== Acp29AB, Accessory gland protein Acp29AB in Drosophila melanogaster [O46197] ==

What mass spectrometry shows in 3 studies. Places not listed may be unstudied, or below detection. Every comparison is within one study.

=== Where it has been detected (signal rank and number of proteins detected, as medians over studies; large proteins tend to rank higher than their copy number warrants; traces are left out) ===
• male accessory gland: #190 of 1500 (1 study)
• female reproductive tract: #230 of 1700 (1 study)
• testis: #3300 of 5700 (1 study)

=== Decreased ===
• dissected guts of adult male Drosophila melanogaster; P. entomophila infection (16 h) vs uninfected: quantified only in male uninfected (n=5)